Title: ykuI (Uncharacterized EAL-domain containing protein YkuI), Bacillus subtilis

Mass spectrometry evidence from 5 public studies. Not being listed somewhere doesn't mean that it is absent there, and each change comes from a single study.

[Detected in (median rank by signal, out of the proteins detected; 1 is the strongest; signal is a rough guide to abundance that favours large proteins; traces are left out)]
• pellicle biofilm  #920 of 2500 (1 study)
• spores and germinating cells  #920 of 1500 (1 study)
• cultured cells  #1200 of 1700 (3 studies, 850 to 1200)

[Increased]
• transition phase vs late exponential phase, wild type [Bacillus subtilis 168 cells grown in LB]: 1.9× (n=4)
• 20 h vs 8 h of biofilm growth [pellicle biofilm of Bacillus subtilis NCIB 3610]: 1.5× (n=3)